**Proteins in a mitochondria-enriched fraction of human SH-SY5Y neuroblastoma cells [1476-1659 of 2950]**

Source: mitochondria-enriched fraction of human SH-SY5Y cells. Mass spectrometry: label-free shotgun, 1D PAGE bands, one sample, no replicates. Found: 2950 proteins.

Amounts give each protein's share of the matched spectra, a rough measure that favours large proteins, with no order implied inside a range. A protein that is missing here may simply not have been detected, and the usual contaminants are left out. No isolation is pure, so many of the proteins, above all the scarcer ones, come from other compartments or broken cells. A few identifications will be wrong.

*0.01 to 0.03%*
{"gene": "ACAT2", "accession": "Q9BWD1", "protein": "Acetyl-CoA acetyltransferase, cytosolic"}
{"gene": "ACOT13", "accession": "Q9NPJ3", "protein": "Acyl-coenzyme A thioesterase 13"}
{"gene": "ACP2", "accession": "P11117", "protein": "Lysosomal acid phosphatase"}
{"gene": "ACSL1", "accession": "P33121", "protein": "Long-chain-fatty-acid--CoA ligase 1"}
{"gene": "ACTR10", "accession": "Q9NZ32", "protein": "Actin-related protein 10"}
{"gene": "ADAM22", "accession": "Q9P0K1", "protein": "Disintegrin and metalloproteinase domain-containing protein 22"}
{"gene": "ADD2", "accession": "P35612", "protein": "Beta-adducin"}
{"gene": "AIMP2", "accession": "Q13155", "protein": "Aminoacyl tRNA synthase complex-interacting multifunctional protein 2"}
{"gene": "AKAP13", "accession": "Q12802", "protein": "A-kinase anchor protein 13"}
{"gene": "AKR1A1", "accession": "P14550", "protein": "Aldo-keto reductase family 1 member A1"}
{"gene": "ALKBH7", "accession": "Q9BT30", "protein": "Alpha-ketoglutarate-dependent dioxygenase alkB homolog 7, mitochondrial"}
{"gene": "AP1G1", "accession": "O43747", "protein": "AP-1 complex subunit gamma-1"}
{"gene": "AP3B1", "accession": "O00203", "protein": "AP-3 complex subunit beta-1"}
{"gene": "APPL1", "accession": "Q9UKG1", "protein": "DCC-interacting protein 13-alpha"}
{"gene": "ARF6", "accession": "P62330", "protein": "ADP-ribosylation factor 6"}
{"gene": "ARHGEF11", "accession": "O15085", "protein": "Rho guanine nucleotide exchange factor 11"}
{"gene": "ARL6", "accession": "Q9H0F7", "protein": "ADP-ribosylation factor-like protein 6"}
{"gene": "ARPC1A", "accession": "Q92747", "protein": "Actin-related protein 2/3 complex subunit 1A"}
{"gene": "ARPC2", "accession": "O15144", "protein": "Actin-related protein 2/3 complex subunit 2"}
{"gene": "ARPC3", "accession": "O15145", "protein": "Actin-related protein 2/3 complex subunit 3"}
{"gene": "ARPC4", "accession": "P59998", "protein": "Actin-related protein 2/3 complex subunit 4"}
{"gene": "ATL2", "accession": "Q8NHH9", "protein": "Atlastin-2"}
{"gene": "ATP6V0A2", "accession": "Q9Y487", "protein": "V-type proton ATPase 116 kDa subunit a 2"}
{"gene": "ATP6V1D", "accession": "Q9Y5K8", "protein": "V-type proton ATPase subunit D"}
{"gene": "ATXN2L", "accession": "Q8WWM7", "protein": "Ataxin-2-like protein"}
{"gene": "AZGP1", "accession": "P25311", "protein": "Zinc-alpha-2-glycoprotein"}
{"gene": "BNIP3L", "accession": "O60238", "protein": "BCL2/adenovirus E1B 19 kDa protein-interacting protein 3-like"}
{"gene": "BORCS6", "accession": "Q96GS4", "protein": "BLOC-1-related complex subunit 6"}
{"gene": "CAPN1", "accession": "P07384", "protein": "Calpain-1 catalytic subunit"}
{"gene": "CAPRIN1", "accession": "Q14444", "protein": "Caprin-1"}
{"gene": "CARD19", "accession": "Q96LW7", "protein": "Caspase recruitment domain-containing protein 19"}
{"gene": "CDK1", "accession": "P06493", "protein": "Cyclin-dependent kinase 1"}
{"gene": "CGN", "accession": "Q9P2M7", "protein": "Cingulin"}
{"gene": "CLCN7", "accession": "P51798", "protein": "H(+)/Cl(-) exchange transporter 7"}
{"gene": "CNPY2", "accession": "Q9Y2B0", "protein": "Protein canopy homolog 2"}
{"gene": "COLGALT1", "accession": "Q8NBJ5", "protein": "Procollagen galactosyltransferase 1"}
{"gene": "COMT", "accession": "P21964", "protein": "Catechol O-methyltransferase"}
{"gene": "COQ3", "accession": "Q9NZJ6", "protein": "Ubiquinone biosynthesis O-methyltransferase, mitochondrial"}
{"gene": "COX18", "accession": "Q8N8Q8", "protein": "Cytochrome c oxidase assembly protein COX18, mitochondrial"}
{"gene": "COX20", "accession": "Q5RI15", "protein": "Cytochrome c oxidase assembly protein COX20, mitochondrial"}
{"gene": "COX7A2L", "accession": "O14548", "protein": "Cytochrome c oxidase subunit 7A2-like, mitochondrial"}
{"gene": "CXADR", "accession": "P78310", "protein": "Coxsackievirus and adenovirus receptor"}
{"gene": "DDAH2", "accession": "O95865", "protein": "Putative hydrolase DDAH2"}
{"gene": "DNAJB1", "accession": "P25685", "protein": "DnaJ homolog subfamily B member 1"}
{"gene": "DOCK6", "accession": "Q96HP0", "protein": "Dedicator of cytokinesis protein 6"}
{"gene": "DPP7", "accession": "Q9UHL4", "protein": "Dipeptidyl peptidase 2"}
{"gene": "EIF2B2", "accession": "P49770", "protein": "Translation initiation factor eIF2B subunit beta"}
{"gene": "EIF3D", "accession": "O15371", "protein": "Eukaryotic translation initiation factor 3 subunit D"}
{"gene": "ELMOD2", "accession": "Q8IZ81", "protein": "ELMO domain-containing protein 2"}
{"gene": "ELP1", "accession": "O95163", "protein": "Elongator complex protein 1"}
{"gene": "EMC2", "accession": "Q15006", "protein": "ER membrane protein complex subunit 2"}
{"gene": "EMC7", "accession": "Q9NPA0", "protein": "Endoplasmic reticulum membrane protein complex subunit 7"}
{"gene": "EPS15", "accession": "P42566", "protein": "Epidermal growth factor receptor substrate 15"}
{"gene": "ERAP1", "accession": "Q9NZ08", "protein": "Endoplasmic reticulum aminopeptidase 1"}
{"gene": "ERC1", "accession": "Q8IUD2", "protein": "ELKS/Rab6-interacting/CAST family member 1"}
{"gene": "ERLIN2", "accession": "O94905", "protein": "Erlin-2"}
{"gene": "ERP44", "accession": "Q9BS26", "protein": "Endoplasmic reticulum resident protein 44"}
{"gene": "EXOC2", "accession": "Q96KP1", "protein": "Exocyst complex component 2"}
{"gene": "FAM210A", "accession": "Q96ND0", "protein": "Protein FAM210A"}
{"gene": "FIS1", "accession": "Q9Y3D6", "protein": "Mitochondrial fission 1 protein"}
{"gene": "GLO1", "accession": "Q04760", "protein": "Lactoylglutathione lyase"}
{"gene": "GLRX3", "accession": "O76003", "protein": "Glutaredoxin-3"}
{"gene": "GNAZ", "accession": "P19086", "protein": "Guanine nucleotide-binding protein G(z) subunit alpha"}
{"gene": "GNG8", "accession": "Q9UK08", "protein": "Guanine nucleotide-binding protein G(I)/G(S)/G(O) subunit gamma-8"}
{"gene": "GNPDA1", "accession": "P46926", "protein": "Glucosamine-6-phosphate deaminase 1"}
{"gene": "GPX4", "accession": "P36969", "protein": "Phospholipid hydroperoxide glutathione peroxidase GPX4"}
{"gene": "GSDMA", "accession": "Q96QA5", "protein": "Gasdermin-A"}
{"gene": "GSDME", "accession": "O60443", "protein": "Gasdermin-E"}
{"gene": "GSTO1", "accession": "P78417", "protein": "Glutathione S-transferase omega-1"}
{"gene": "H6PD", "accession": "O95479", "protein": "GDH/6PGL endoplasmic bifunctional protein"}
{"gene": "HEBP1", "accession": "Q9NRV9", "protein": "Heme-binding protein 1"}
{"gene": "HRAS", "accession": "P01112", "protein": "GTPase HRas"}
{"gene": "IGSF1", "accession": "Q8N6C5", "protein": "Immunoglobulin superfamily member 1"}
{"gene": "ITSN1", "accession": "Q15811", "protein": "Intersectin-1"}
{"gene": "KALRN", "accession": "O60229", "protein": "Kalirin"}
{"gene": "KIF13B", "accession": "Q9NQT8", "protein": "Kinesin-like protein KIF13B"}
{"gene": "KIF26A", "accession": "Q9ULI4", "protein": "Kinesin-like protein KIF26A"}
{"gene": "LAMTOR3", "accession": "Q9UHA4", "protein": "Ragulator complex protein LAMTOR3"}
{"gene": "LETMD1", "accession": "Q6P1Q0", "protein": "LETM1 domain-containing protein 1"}
{"gene": "LTA4H", "accession": "P09960", "protein": "Leukotriene A-4 hydrolase"}
{"gene": "LYPLAL1", "accession": "Q5VWZ2", "protein": "Lysophospholipase-like protein 1"}
{"gene": "MCOLN1", "accession": "Q9GZU1", "protein": "Mucolipin-1"}
{"gene": "METAP1D", "accession": "Q6UB28", "protein": "Methionine aminopeptidase 1D, mitochondrial"}
{"gene": "MIX23", "accession": "Q4VC31", "protein": "Protein MIX23"}
{"gene": "MLEC", "accession": "Q14165", "protein": "Malectin"}
{"gene": "MMAA", "accession": "Q8IVH4", "protein": "Methylmalonic aciduria type A protein, mitochondrial"}
{"gene": "MON1B", "accession": "Q7L1V2", "protein": "Vacuolar fusion protein MON1 homolog B"}
{"gene": "MPC2", "accession": "O95563", "protein": "Mitochondrial pyruvate carrier 2"}
{"gene": "MRC2", "accession": "Q9UBG0", "protein": "C-type mannose receptor 2"}
{"gene": "MSRA", "accession": "Q9UJ68", "protein": "Mitochondrial peptide methionine sulfoxide reductase"}
{"gene": "MTERF4", "accession": "Q7Z6M4", "protein": "Transcription termination factor 4, mitochondrial"}
{"gene": "MTRES1", "accession": "Q9P0P8", "protein": "Mitochondrial transcription rescue factor 1"}
{"gene": "MUL1", "accession": "Q969V5", "protein": "Mitochondrial ubiquitin ligase activator of NFKB 1"}
{"gene": "MYO6", "accession": "Q9UM54", "protein": "Unconventional myosin-VI"}
{"gene": "NAMPT", "accession": "P43490", "protein": "Nicotinamide phosphoribosyltransferase"}
{"gene": "NCAPG", "accession": "Q9BPX3", "protein": "Condensin complex subunit 3"}
{"gene": "NDUFA6", "accession": "P56556", "protein": "NADH dehydrogenase [ubiquinone] 1 alpha subcomplex subunit 6"}
{"gene": "NDUFAB1", "accession": "O14561", "protein": "Acyl carrier protein, mitochondrial"}
{"gene": "NDUFS6", "accession": "O75380", "protein": "NADH dehydrogenase [ubiquinone] iron-sulfur protein 6, mitochondrial"}
{"gene": "NF1", "accession": "P21359", "protein": "Neurofibromin"}
{"gene": "NHERF1", "accession": "O14745", "protein": "Na(+)/H(+) exchange regulatory cofactor NHE-RF1"}
{"gene": "NPC2", "accession": "P61916", "protein": "NPC intracellular cholesterol transporter 2"}
{"gene": "NUBPL", "accession": "Q8TB37", "protein": "Iron-sulfur cluster transfer protein NUBPL"}
{"gene": "NUDC", "accession": "Q9Y266", "protein": "Nuclear migration protein nudC"}
{"gene": "NUDCD3", "accession": "Q8IVD9", "protein": "NudC domain-containing protein 3"}
{"gene": "NUDT1", "accession": "P36639", "protein": "Oxidized purine nucleoside triphosphate hydrolase"}
{"gene": "OCIAD2", "accession": "Q56VL3", "protein": "OCIA domain-containing protein 2"}
{"gene": "OXSR1", "accession": "O95747", "protein": "Serine/threonine-protein kinase OSR1"}
{"gene": "PALM3", "accession": "A6NDB9", "protein": "Paralemmin-3"}
{"gene": "PDF", "accession": "Q9HBH1", "protein": "Peptide deformylase, mitochondrial"}
{"gene": "PEPD", "accession": "P12955", "protein": "Xaa-Pro dipeptidase"}
{"gene": "PFDN2", "accession": "Q9UHV9", "protein": "Prefoldin subunit 2"}
{"gene": "PGLS", "accession": "O95336", "protein": "6-phosphogluconolactonase"}
{"gene": "PIN1", "accession": "Q13526", "protein": "Peptidyl-prolyl cis-trans isomerase NIMA-interacting 1"}
{"gene": "PISD", "accession": "Q9UG56", "protein": "Phosphatidylserine decarboxylase proenzyme, mitochondrial"}
{"gene": "PLAA", "accession": "Q9Y263", "protein": "Phospholipase A-2-activating protein"}
{"gene": "PLGRKT", "accession": "Q9HBL7", "protein": "Plasminogen receptor (KT)"}
{"gene": "PLSCR3", "accession": "Q9NRY6", "protein": "Phospholipid scramblase 3"}
{"gene": "PLXNA1", "accession": "Q9UIW2", "protein": "Plexin-A1"}
{"gene": "PNPLA6", "accession": "Q8IY17", "protein": "Patatin-like phospholipase domain-containing protein 6"}
{"gene": "PNPO", "accession": "Q9NVS9", "protein": "Pyridoxine-5'-phosphate oxidase"}
{"gene": "PPP1R9B", "accession": "Q96SB3", "protein": "Neurabin-2"}
{"gene": "PRPSAP2", "accession": "O60256", "protein": "Phosphoribosyl pyrophosphate synthase-associated protein 2"}
{"gene": "PSMA6", "accession": "P60900", "protein": "Proteasome subunit alpha type-6"}
{"gene": "PSMB1", "accession": "P20618", "protein": "Proteasome subunit beta type-1"}
{"gene": "PSMB5", "accession": "P28074", "protein": "Proteasome subunit beta type-5"}
{"gene": "PSMD8", "accession": "P48556", "protein": "26S proteasome non-ATPase regulatory subunit 8"}
{"gene": "PTCD2", "accession": "Q8WV60", "protein": "Pentatricopeptide repeat-containing protein 2, mitochondrial"}
{"gene": "PTRHD1", "accession": "Q6GMV3", "protein": "Putative peptidyl-tRNA hydrolase PTRHD1"}
{"gene": "PUSL1", "accession": "Q8N0Z8", "protein": "tRNA pseudouridine synthase-like 1"}
{"gene": "RAB12", "accession": "Q6IQ22", "protein": "Ras-related protein Rab-12"}
{"gene": "RAB18", "accession": "Q9NP72", "protein": "Ras-related protein Rab-18"}
{"gene": "RAP1GAP2", "accession": "Q684P5", "protein": "Rap1 GTPase-activating protein 2"}
{"gene": "RMC1", "accession": "Q96DM3", "protein": "Regulator of MON1-CCZ1 complex"}
{"gene": "RMDN2", "accession": "Q96LZ7", "protein": "Regulator of microtubule dynamics protein 2"}
{"gene": "RP2", "accession": "O75695", "protein": "Protein XRP2"}
{"gene": "RPL11", "accession": "P62913", "protein": "Large ribosomal subunit protein uL5"}
{"gene": "RPL24", "accession": "P83731", "protein": "Large ribosomal subunit protein eL24"}
{"gene": "RPS16", "accession": "P62249", "protein": "Small ribosomal subunit protein uS9"}
{"gene": "RPS25", "accession": "P62851", "protein": "Small ribosomal subunit protein eS25"}
{"gene": "RPS3A", "accession": "P61247", "protein": "Small ribosomal subunit protein eS1"}
{"gene": "S100A8", "accession": "P05109", "protein": "Protein S100-A8"}
{"gene": "SEC23B", "accession": "Q15437", "protein": "Protein transport protein Sec23B"}
{"gene": "SEPTIN11", "accession": "Q9NVA2", "protein": "Septin-11"}
{"gene": "SH3BP4", "accession": "Q9P0V3", "protein": "SH3 domain-binding protein 4"}
{"gene": "SLC25A19", "accession": "Q9HC21", "protein": "Mitochondrial thiamine pyrophosphate carrier"}
{"gene": "SLC44A2", "accession": "Q8IWA5", "protein": "Choline transporter-like protein 2"}
{"gene": "SRP72", "accession": "O76094", "protein": "Signal recognition particle subunit SRP72"}
{"gene": "SRSF3", "accession": "P84103", "protein": "Serine/arginine-rich splicing factor 3"}
{"gene": "SSR1", "accession": "P43307", "protein": "Translocon-associated protein subunit alpha"}
{"gene": "STARD3NL", "accession": "O95772", "protein": "STARD3 N-terminal-like protein"}
{"gene": "STARD7", "accession": "Q9NQZ5", "protein": "StAR-related lipid transfer protein 7, mitochondrial"}
{"gene": "STRN4", "accession": "Q9NRL3", "protein": "Striatin-4"}
{"gene": "SURF4", "accession": "O15260", "protein": "Surfeit locus protein 4"}
{"gene": "TANC1", "accession": "Q9C0D5", "protein": "Protein TANC1"}
{"gene": "TCAF1", "accession": "Q9Y4C2", "protein": "TRPM8 channel-associated factor 1"}
{"gene": "TM9SF4", "accession": "Q92544", "protein": "Transmembrane 9 superfamily member 4"}
{"gene": "TMED2", "accession": "Q15363", "protein": "Transmembrane emp24 domain-containing protein 2"}
{"gene": "TMEM192", "accession": "Q8IY95", "protein": "Transmembrane protein 192"}
{"gene": "TMEM205", "accession": "Q6UW68", "protein": "Transmembrane protein 205"}
{"gene": "TNPO3", "accession": "Q9Y5L0", "protein": "Transportin-3"}
{"gene": "TOR1A", "accession": "O14656", "protein": "Torsin-1A"}
{"gene": "TOR1AIP2", "accession": "Q8NFQ8", "protein": "Torsin-1A-interacting protein 2"}
{"gene": "TPBG", "accession": "Q13641", "protein": "Trophoblast glycoprotein"}
{"gene": "TRIM28", "accession": "Q13263", "protein": "Transcription intermediary factor 1-beta"}
{"gene": "TRUB1", "accession": "Q8WWH5", "protein": "Pseudouridylate synthase TRUB1"}
{"gene": "TSG101", "accession": "Q99816", "protein": "Tumor susceptibility gene 101 protein"}
{"gene": "TUBB6", "accession": "Q9BUF5", "protein": "Tubulin beta-6 chain"}
{"gene": "TUBGCP2", "accession": "Q9BSJ2", "protein": "Gamma-tubulin complex component 2"}
{"gene": "TWF1", "accession": "Q12792", "protein": "Twinfilin-1"}
{"gene": "TXNL1", "accession": "O43396", "protein": "Thioredoxin-like protein 1"}
{"gene": "TXNRD1", "accession": "Q16881", "protein": "Thioredoxin reductase 1, cytoplasmic"}
{"gene": "UBA3", "accession": "Q8TBC4", "protein": "NEDD8-activating enzyme E1 catalytic subunit"}
{"gene": "UBE2K", "accession": "P61086", "protein": "Ubiquitin-conjugating enzyme E2 K"}
{"gene": "UBQLN2", "accession": "Q9UHD9", "protein": "Ubiquilin-2"}
{"gene": "USO1", "accession": "O60763", "protein": "General vesicular transport factor p115"}
{"gene": "USP6NL", "accession": "Q92738", "protein": "USP6 N-terminal-like protein"}
{"gene": "VANGL2", "accession": "Q9ULK5", "protein": "Vang-like protein 2"}
{"gene": "VPS13A", "accession": "Q96RL7", "protein": "Intermembrane lipid transfer protein VPS13A"}
{"gene": "VTA1", "accession": "Q9NP79", "protein": "Vacuolar protein sorting-associated protein VTA1 homolog"}
{"gene": "WARS2", "accession": "Q9UGM6", "protein": "Tryptophan--tRNA ligase, mitochondrial"}
{"gene": "XPOT", "accession": "O43592", "protein": "Exportin-T"}
{"gene": "ZC3HAV1", "accession": "Q7Z2W4", "protein": "Zinc finger CCCH-type antiviral protein 1"}
{"gene": "ZMPSTE24", "accession": "O75844", "protein": "CAAX prenyl protease 1 homolog"}